**Fecal short-chain fatty acids in new-onset rheumatoid arthritis compared with healthy controls**

Stool from people with new-onset rheumatoid arthritis was compared with stool from healthy matched controls. Fatty acids were measured by targeted gas chromatography–mass spectrometry. The study asks whether the metabolic output of the gut microbiota differs in inflammatory arthritis, where the microbiota is thought to influence immune activation. Short-chain fatty acids are fermentation products of gut bacteria, and butyrate is a major fuel for colonocytes and a regulator of mucosal T cells.

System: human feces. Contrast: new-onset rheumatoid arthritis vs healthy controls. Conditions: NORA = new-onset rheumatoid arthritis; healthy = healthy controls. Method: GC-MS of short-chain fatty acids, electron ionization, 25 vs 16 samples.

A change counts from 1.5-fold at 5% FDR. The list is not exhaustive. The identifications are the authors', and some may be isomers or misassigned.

Of 8 compounds compared, 4 were higher and none lower in “NORA” than in “healthy”.

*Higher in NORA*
molecule	fold	same direction in
Butyric acid	2.5×	20/25
Valeric acid	1.9×	22/25
Isobutyric acid	1.9×	22/25
Isovaleric acid	1.5×	22/25

Butyrate and valerate are higher in the arthritis group. So are the branched-chain acids isobutyrate and isovalerate, which come from bacterial fermentation of protein. Diet and other lifestyle factors that differ between patients and controls can shift fecal fatty acids as well.